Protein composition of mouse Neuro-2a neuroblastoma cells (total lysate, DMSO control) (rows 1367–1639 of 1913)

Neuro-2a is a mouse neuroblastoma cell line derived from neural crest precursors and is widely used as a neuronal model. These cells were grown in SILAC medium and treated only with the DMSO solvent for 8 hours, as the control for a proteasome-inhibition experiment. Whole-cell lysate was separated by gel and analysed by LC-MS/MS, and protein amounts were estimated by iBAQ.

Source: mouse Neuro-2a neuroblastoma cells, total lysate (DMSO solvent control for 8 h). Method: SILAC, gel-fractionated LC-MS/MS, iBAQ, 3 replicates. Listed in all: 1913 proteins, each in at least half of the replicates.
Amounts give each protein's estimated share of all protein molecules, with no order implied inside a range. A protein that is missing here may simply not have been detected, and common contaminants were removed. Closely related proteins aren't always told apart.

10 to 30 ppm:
- Acetoacetyl-CoA synthetase (Aacs) [Q9D2R0]
- ATP-binding cassette sub-family D member 3 (Abcd3) [P55096]
- 3-ketoacyl-CoA thiolase A, peroxisomal (Acaa1a/Acaa1b) [Q921H8]
- 3-ketoacyl-CoA thiolase, mitochondrial (Acaa2) [Q8BWT1]
- Golgi resident protein GCP60 (Acbd3) [Q8BMP6]
- ADP-ribosylhydrolase ARH1 (Adprh) [P54923]
- Mitochondrial inner membrane m-AAA protease component AFG3L2 (Afg3l2) [Q8JZQ2]
- Arf-GAP domain and FG repeat-containing protein 1 (Agfg1) [Q8K2K6]
- Apoptosis-inducing factor 1, mitochondrial (Aifm1) [Q9Z0X1]
- Dol-P-Man:Man(5)GlcNAc(2)-PP-Dol alpha-1,3-mannosyltransferase (Alg3) [Q8K2A8]
- AP-1 complex subunit beta-1 (Ap1b1) [O35643]
- AP-1 complex subunit gamma-1 (Ap1g1) [P22892]
- AP-2 complex subunit mu (Ap2m1) [P84091]
- Rho guanine nucleotide exchange factor 2 (Arhgef2) [Q60875]
- ADP-ribosylation factor-like protein 6 (Arl6) [O88848]
- Atlastin-2 (Atl2) [Q6PA06]
- V-type proton ATPase subunit H (Atp6v1h) [Q8BVE3]
- Ataxin-2-like protein (Atxn2l) [Q7TQH0]
- Aurora kinase B (Aurkb) [O70126]
- Tyrosine-protein kinase BAZ1B (Baz1b) [Q9Z277]
- Pre-mRNA-splicing factor SPF27 (Bcas2) [Q9D287]
- BolA-like protein 1 (Bola1) [Q9D8S9]
- BRO1 domain-containing protein BROX (Brox) [Q8K2Q7]
- Calcium/calmodulin-dependent protein kinase type II subunit delta (Camk2d) [Q6PHZ2]
- 3-oxoacyl-[acyl-carrier-protein] reductase (Cbr4) [Q91VT4]
- Cell cycle and apoptosis regulator protein 2 (Ccar2) [Q8VDP4]
- Coiled-coil domain-containing protein 86 (Ccdc86) [Q9JJ89]
- Cyclin-dependent kinase 7 (Cdk7) [Q03147]
- Cysteine and histidine-rich domain-containing protein 1 (Chordc1) [Q9D1P4]
- Cytoskeleton-associated protein 5 (Ckap5) [A2AGT5]
- N-acylneuraminate cytidylyltransferase (Cmas) [Q99KK2]
- CCR4-NOT transcription complex subunit 9 (Cnot9) [Q9JKY0]
- Protein canopy homolog 4 (Cnpy4) [Q8BQ47]
- COMM domain-containing protein 3 (Commd3) [Q63829]
- Coatomer subunit alpha (Copa) [Q8CIE6]
- Coatomer subunit beta' (Copb2) [O55029]
- COP9 signalosome complex subunit 2 (Cops2) [P61202]
- Oxygen-dependent coproporphyrinogen-III oxidase, mitochondrial (Cpox) [P36552]
- Cleavage and polyadenylation specificity factor subunit 1 (Cpsf1) [Q9EPU4]
- Cold shock domain-containing protein E1 (Csde1) [Q91W50]
- C-terminal-binding protein 1 (Ctbp1) [O88712]
- CTP synthase 1 (Ctps1) [P70698]
- Probable ATP-dependent RNA helicase DDX27 (Ddx27) [Q921N6]
- ATP-dependent RNA helicase DDX50 (Ddx50) [Q99MJ9]
- ATP-dependent RNA helicase DDX54 (Ddx54) [Q8K4L0]
- Protein DEK (Dek) [Q7TNV0]
- Delta(24)-sterol reductase (Dhcr24) [Q8VCH6]
- Dehydrogenase/reductase SDR family member 7B (Dhrs7b) [Q99J47]
- Protein dispatched homolog 2 (Disp2) [Q8CIP5]
- DnaJ homolog subfamily B member 6 (Dnajb6/Dnajb7) [O54946]
- DnaJ homolog subfamily C member 15 (Dnajc15) [Q78YY6]
- Dipeptidyl peptidase 3 (Dpp3) [Q99KK7]
- Developmentally-regulated GTP-binding protein 1 (Drg1) [P32233]
- Developmentally-regulated GTP-binding protein 2 (Drg2) [Q9QXB9]
- EH domain-containing protein 1 (Ehd1/Ehd3) [Q9WVK4]
- Eukaryotic translation initiation factor 5 (Eif5) [P59325]
- ELAV-like protein 3 (Elavl3) [Q60900]
- ER membrane protein complex subunit 1 (Emc1) [Q8C7X2]
- ER membrane protein complex subunit 10 (Emc10) [Q3TAS6]
- Endoplasmic reticulum aminopeptidase 1 (Erap1) [Q9EQH2]
- Persulfide dioxygenase ETHE1, mitochondrial (Ethe1) [Q9DCM0]
- RNA-binding protein EWS (Ewsr1) [Q61545]
- Exosome complex exonuclease RRP42 (Exosc7) [Q9D0M0]
- Fatty acid desaturase 3 (Fads3) [Q9JJE7]
- Ferrochelatase, mitochondrial (Fech) [P22315]
- Peptidyl-prolyl cis-trans isomerase FKBP8 (Fkbp8) [O35465]
- Filamin-B (Flnb) [Q80X90]
- Gamma-aminobutyric acid receptor-associated protein-like 2 (Gabarapl2) [P60521]
- Trifunctional purine biosynthetic protein adenosine-3 (Gart) [Q64737]
- Stalled ribosome sensor GCN1 (Gcn1) [E9PVA8]
- Ganglioside-induced differentiation-associated protein 1-like 1 (Gdap1l1) [Q8VE33]
- Rab GDP dissociation inhibitor alpha (Gdi1) [P50396]
- Lactoylglutathione lyase (Glo1) [Q9CPU0]
- Cytokine-like nuclear factor N-PAC (Glyr1) [Q922P9]
- GMP synthase [glutamine-hydrolyzing] (Gmps) [Q3THK7]
- Guanine nucleotide-binding protein-like 3 (Gnl3) [Q8CI11]
- Growth factor receptor-bound protein 2 (Grb2) [Q60631]
- Glutathione S-transferase Mu 2 (Gstm2) [P15626]
- GTP-binding protein 1 (Gtpbp1) [O08582]
- Very-long-chain (3R)-3-hydroxyacyl-CoA dehydratase 2 (Hacd2) [Q9D3B1]
- Histidine--tRNA ligase, cytoplasmic (Hars1) [Q61035]
- Hepatoma-derived growth factor (Hdgf) [P51859]
- Haloacid dehalogenase-like hydrolase domain-containing protein 2 (Hdhd2) [Q3UGR5]
- Vigilin (Hdlbp) [Q8VDJ3]
- Protein HGH1 homolog (Hgh1) [Q8C3I8]
- Hyaluronan mediated motility receptor (Hmmr) [Q00547]
- Heterogeneous nuclear ribonucleoprotein U-like protein 2 (Hnrnpul2) [Q00PI9]
- Histone PARylation factor 1 (Hpf1) [Q8CFE2]
- Heat shock 70 kDa protein 14 (Hspa14) [Q99M31]
- Heat shock 70 kDa protein 4L (Hspa4l) [P48722]
- Insulin-degrading enzyme (Ide) [Q9JHR7]
- Protein Red (Ik) [Q9Z1M8]
- Interleukin enhancer-binding factor 3 (Ilf3) [Q9Z1X4]
- Inosine-5'-monophosphate dehydrogenase 1 (Impdh1) [P50096]
- Importin-4 (Ipo4) [Q8VI75]
- Kinesin-1 heavy chain (Kif5b) [Q61768]
- Importin subunit alpha-4 (Kpna3) [O35344]
- La-related protein 7 (Larp7) [Q05CL8]
- VIP36-like protein (Lman2l) [P59481]
- Lipase maturation factor 1 (Lmf1) [Q3U3R4]
- Leucyl-cystinyl aminopeptidase (Lnpep) [Q8C129]
- Lanosterol synthase (Lss) [Q8BLN5]
- Leukotriene A-4 hydrolase (Lta4h) [P24527]
- Methionine aminopeptidase 2 (Metap2) [O08663]
- Major facilitator superfamily domain-containing protein 10 (Mfsd10) [Q9D2V8]
- Transport and Golgi organization protein 1 homolog (Mia3) [Q8BI84]
- Matrix metalloproteinase-20 (Mmp20) [P57748]
- Large ribosomal subunit protein bL19m (Mrpl19) [Q9D338]
- Large ribosomal subunit protein bL33m (Mrpl33) [Q9CQP0]
- Large ribosomal subunit protein mL46 (Mrpl46) [Q9EQI8]
- Large ribosomal subunit protein mL48 (Mrpl48) [Q8JZS9]
- Small ribosomal subunit protein mS25 (Mrps25) [Q9D125]
- Small ribosomal subunit protein bS1m (Mrps28) [Q9CY16]
- Small ribosomal subunit protein mS35 (Mrps35) [Q8BJZ4]
- Myosin light chain 3 (Myl3/Myl1) [P09542]
- Nuclear cap-binding protein subunit 1 (Ncbp1) [Q3UYV9]
- BOS complex subunit NCLN (Ncln) [Q8VCM8]
- NADH dehydrogenase [ubiquinone] 1 alpha subcomplex subunit 12 (Ndufa12) [Q7TMF3]
- Neurofilament heavy polypeptide (Nefh) [P19246]
- RNA-binding protein NOB1 (Nob1) [Q8BW10]
- Nucleolar complex protein 2 homolog (Noc2l) [Q9WV70]
- RNA-binding protein Nova-1 (Nova1) [Q9JKN6]
- Puromycin-sensitive aminopeptidase (Npepps) [Q11011]
- Nurim (Nrm) [Q8VC65]
- NudC domain-containing protein 1 (Nudcd1) [Q6PIP5]
- Nuclear pore membrane glycoprotein 210 (Nup210) [Q9QY81]
- Nuclear pore complex protein Nup214 (Nup214) [Q80U93]
- Nuclear pore complex protein Nup54 (Nup54) [Q8BTS4]
- Prolyl 4-hydroxylase subunit alpha-2 (P4ha2) [Q60716]
- Protein kinase C and casein kinase substrate in neurons protein 2 (Pacsin2) [Q9WVE8]
- Platelet-activating factor acetylhydrolase IB subunit beta (Pafah1b1) [P63005]
- Pyruvate carboxylase, mitochondrial (Pc) [Q05920]
- Peroxisomal trans-2-enoyl-CoA reductase (Pecr) [Q99MZ7]
- Pescadillo homolog (Pes1) [Q9EQ61]
- Serine/threonine-protein phosphatase PGAM5, mitochondrial (Pgam5) [Q8BX10]
- Phosphoglucomutase-1 (Pgm1) [Q9D0F9]
- 14 kDa phosphohistidine phosphatase (Phpt1) [Q9DAK9]
- PIH1 domain-containing protein 1 (Pih1d1) [Q9CQJ2]
- Perilipin-3 (Plin3) [Q9DBG5]
- Pleiotropic regulator 1 (Plrg1) [Q922V4]
- Serine/threonine-protein phosphatase 2A 65 kDa regulatory subunit A beta isoform (Ppp2r1b) [Q7TNP2]
- Protein phosphatase 3 catalytic subunit alpha (Ppp3ca) [P63328]
- Serine/threonine-protein phosphatase 4 regulatory subunit 2 (Ppp4r2) [Q0VGB7]
- 5'-AMP-activated protein kinase catalytic subunit alpha-1 (Prkaa1) [Q5EG47]
- Protein arginine N-methyltransferase 5 (Prmt5) [Q8CIG8]
- U4/U6 small nuclear ribonucleoprotein Prp3 (Prpf3) [Q922U1]
- Phosphoribosyl pyrophosphate synthase-associated protein 1 (Prpsap1/Prpsap2) [Q9D0M1]
- Protein PRRC2C (Prrc2c) [Q3TLH4]
- 26S proteasome non-ATPase regulatory subunit 6 (Psmd6) [Q99JI4]
- Small ribosomal subunit protein mS39 (Ptcd3) [Q14C51]
- Pumilio homolog 3 (Pum3) [Q8BKS9]
- tRNA pseudouridine synthase-like 1 (Pusl1) [A2ADA5]
- E3 SUMO-protein ligase RanBP2 (Ranbp2) [Q9ERU9]
- Ribonucleoprotein PTB-binding 1 (Raver1) [Q9CW46]
- RNA binding protein fox-1 homolog 2 (Rbfox2/Rbfox1/Rbfox3) [Q8BP71]
- E3 ubiquitin-protein ligase RNF213 (Rnf213) [E9Q555]
- Replication protein A 70 kDa DNA-binding subunit (Rpa1) [Q8VEE4]
- Regulation of nuclear pre-mRNA domain-containing protein 1B (Rprd1b) [Q9CSU0]
- RRP12-like protein (Rrp12) [Q6P5B0]
- Ribosomal RNA processing protein 1 homolog B (Rrp1b) [Q91YK2]
- Phosphatidylinositol-3-phosphatase SAC1 (Sacm1l) [Q9EP69]
- Scavenger receptor class B member 1 (Scarb1) [Q61009]
- Sec1 family domain-containing protein 1 (Scfd1) [Q8BRF7]
- Epimerase family protein SDR39U1 (Sdr39u1) [Q5M8N4]
- Signal peptidase complex catalytic subunit SEC11C (Sec11c) [Q9D8V7]
- Protein SEC13 homolog (Sec13) [Q9D1M0]
- Protein transport protein Sec23A (Sec23a) [Q01405]
- Solute carrier family 12 member 9 (Slc12a9) [Q99MR3]
- Equilibrative nucleoside transporter 1 (Slc29a1) [Q9JIM1]
- Sodium-coupled neutral amino acid symporter 1 (Slc38a1) [Q8K2P7]
- Solute carrier family 7 member 14 (Slc7a14) [Q8BXR1]
- Structural maintenance of chromosomes protein 1A (Smc1a) [Q9CU62]
- Structural maintenance of chromosomes protein 2 (Smc2) [Q8CG48]
- WD40 repeat-containing protein SMU1 (Smu1) [Q3UKJ7]
- Sorting nexin-18 (Snx18) [Q91ZR2]
- Protein SON (Son) [Q9QX47]
- Spermatogenesis-associated serine-rich protein 2 (Spats2) [Q8K1N4]
- Signal recognition particle receptor subunit alpha (Srpra) [Q9DBG7]
- Serrate RNA effector molecule homolog (Srrt) [Q99MR6]
- Dolichyl-diphosphooligosaccharide--protein glycosyltransferase subunit STT3B (Stt3b) [Q3TDQ1]
- Succinate--CoA ligase [ADP-forming] subunit beta, mitochondrial (Sucla2) [Q9Z2I9]
- Threonine--tRNA ligase, mitochondrial (Tars2) [Q3UQ84]
- Tubulin-folding cofactor B (Tbcb) [Q9D1E6]
- Tudor and KH domain-containing protein (Tdrkh) [Q80VL1]
- Mitochondrial import inner membrane translocase subunit Tim17-B (Timm17b) [Q9Z0V7]
- Triokinase/FMN cyclase (Tkfc) [Q8VC30]
- Transmembrane 9 superfamily member 2 (Tm9sf2) [P58021]
- Thioredoxin-related transmembrane protein 2 (Tmx2) [Q9D710]
- Protein disulfide-isomerase TMX3 (Tmx3) [Q8BXZ1]
- Transportin-3 (Tnpo3) [Q6P2B1]
- Mitochondrial import receptor subunit TOM20 homolog (Tomm20) [Q9DCC8]
- Tripeptidyl-peptidase 1 (Tpp1) [O89023]
- Trafficking protein particle complex subunit 5 (Trappc5) [Q9CQA1]
- E3 ubiquitin-protein ligase TRIM32 (Trim32) [Q8CH72]
- Thioredoxin domain-containing protein 9 (Txndc9) [Q9CQ79]
- Thymidylate synthase (Tyms) [P07607]
- Ubiquitin-associated protein 2 (Ubap2) [Q91VX2]
- Ubiquitin-associated protein 2-like (Ubap2l) [Q80X50]
- Nucleolar transcription factor 1 (Ubtf) [P25976]
- Ubiquitin carboxyl-terminal hydrolase 39 (Usp39) [Q3TIX9]
- U3 small nucleolar RNA-associated protein 15 homolog (Utp15) [Q8C7V3]
- Vesicle-associated membrane protein 8 (Vamp8) [O70404]
- Vacuolar protein sorting-associated protein 26A (Vps26a) [P40336]
- WW domain-binding protein 11 (Wbp11) [Q923D5]
- WD repeat-containing protein 82 (Wdr82) [Q8BFQ4]
- Exportin-5 (Xpo5) [Q924C1]
- X-ray repair cross-complementing protein 5 (Xrcc5) [P27641]
- Synaptobrevin homolog YKT6 (Ykt6) [Q9CQW1]

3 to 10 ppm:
- Bystin (Bysl) [O54825]
- Calpain-2 catalytic subunit (Capn2) [O08529]
- Cell division cycle 5-like protein (Cdc5l) [Q6A068]
- Charged multivesicular body protein 2a (Chmp2a) [Q9DB34]
- Collagen alpha-5(VI) chain (Col6a5) [A6H584]
- COMM domain-containing protein 2 (Commd2) [Q8BXC6]
- Catechol O-methyltransferase domain-containing protein 1 (Comtd1) [Q8BIG7]
- Cleavage and polyadenylation specificity factor subunit 7 (Cpsf7) [Q8BTV2]
- Casein kinase I isoform alpha (Csnk1a1) [Q8BK63]
- ATP-dependent RNA helicase DDX51 (Ddx51) [Q6P9R1]
- Cytoplasmic dynein 1 light intermediate chain 1 (Dync1li1) [Q8R1Q8]
- Exosome complex component RRP43 (Exosc8) [Q9D753]
- Protein FAM98B (Fam98b) [Q80VD1]
- F-BAR and double SH3 domains protein 2 (Fchsd2) [Q3USJ8]
- Fibronectin (Fn1) [P11276]
- N-acetylglucosamine-6-sulfatase (Gns) [Q8BFR4]
- Golgi reassembly-stacking protein 2 (Gorasp2) [Q99JX3]
- Protein HID1 (Hid1) [Q8R1F6]
- Estradiol 17-beta-dehydrogenase 11 (Hsd17b11) [Q9EQ06]
- Isoleucine--tRNA ligase, mitochondrial (Iars2) [Q8BIJ6]
- Importin-9 (Ipo9) [Q91YE6]
- Kinesin-like protein KIF11 (Kif11) [Q6P9P6]
- La-related protein 1 (Larp1) [Q6ZQ58]
- Dolichyl-diphosphooligosaccharide--protein glycosyltransferase subunit MAGT1 (Magt1) [Q9CQY5]
- Calcium uniporter protein, mitochondrial (Mcu) [Q3UMR5]
- Methylmalonyl-CoA mutase, mitochondrial (Mmut) [P16332]
- Large ribosomal subunit protein uL10m (Mrpl10) [Q3TBW2]
- Large ribosomal subunit protein uL11m (Mrpl11) [Q9CQF0]
- Small ribosomal subunit protein uS15m (Mrps15) [Q9DC71]
- Exosome RNA helicase MTR4 (Mtrex) [Q9CZU3]
- ATP-dependent (S)-NAD(P)H-hydrate dehydratase (Naxd) [Q9CZ42]
- NADH dehydrogenase [ubiquinone] iron-sulfur protein 2, mitochondrial (Ndufs2) [Q91WD5]
- Protein NipSnap homolog 3B (Nipsnap3b) [Q9CQE1]
- Neurolysin, mitochondrial (Nln) [Q91YP2]
- NPC intracellular cholesterol transporter 1 (Npc1) [O35604]
- Neurensin-1 (Nrsn1) [P97799]
- Peroxisomal coenzyme A diphosphatase NUDT7 (Nudt7) [Q99P30]
- Dynamin-like GTPase OPA1, mitochondrial (Opa1) [P58281]
- Mitochondrial inner membrane protein OXA1L (Oxa1l) [Q8BGA9]
- Programmed cell death 6-interacting protein (Pdcd6ip) [Q9WU78]
- Peroxisomal membrane protein PEX16 (Pex16) [Q91XC9]
- ATP-dependent 6-phosphofructokinase, liver type (Pfkl) [P12382]
- GPI-anchor transamidase (Pigk) [Q9CXY9]
- 5'-AMP-activated protein kinase subunit gamma-1 (Prkag1) [O54950]
- Pre-mRNA-processing factor 40 homolog A (Prpf40a) [Q9R1C7]
- PC4 and SFRS1-interacting protein (Psip1) [Q99JF8]
- Tyrosine-protein phosphatase non-receptor type 23 (Ptpn23) [Q6PB44]
- Pseudouridylate synthase 1 homolog (Pus1) [Q9WU56]
- Replication factor C subunit 4 (Rfc4) [Q99J62]
- Ribosomal RNA processing protein 1 homolog A (Rrp1) [P56183]
- Spliceosome associated factor 3, U4/U6 recycling protein (Sart3) [Q9JLI8]
- Septin-6 (Septin6) [Q9R1T4]
- SAFB-like transcription modulator (Sltm) [Q8CH25]
- Structural maintenance of chromosomes flexible hinge domain-containing protein 1 (Smchd1) [Q6P5D8]
- SNW domain-containing protein 1 (Snw1) [Q9CSN1]
- Sterol O-acyltransferase 1 (Soat1) [Q61263]
- Surfeit locus protein 6 (Surf6) [P70279]
- Transcription elongation regulator 1 (Tcerg1) [Q8CGF7]
- Fructose-2,6-bisphosphatase TIGAR (Tigar) [Q8BZA9]
- tRNA methyltransferase 10 homolog C (Trmt10c) [Q3UFY8]
- Alpha-taxilin (Txlna) [Q6PAM1]
- Vacuolar protein sorting-associated protein 4A (Vps4a/Vps4b) [Q8VEJ9]
- Actin nucleation-promoting factor WASL (Wasl) [Q91YD9]
- X-ray repair cross-complementing protein 6 (Xrcc6) [P23475]
- 5'-3' exoribonuclease 2 (Xrn2) [Q9DBR1]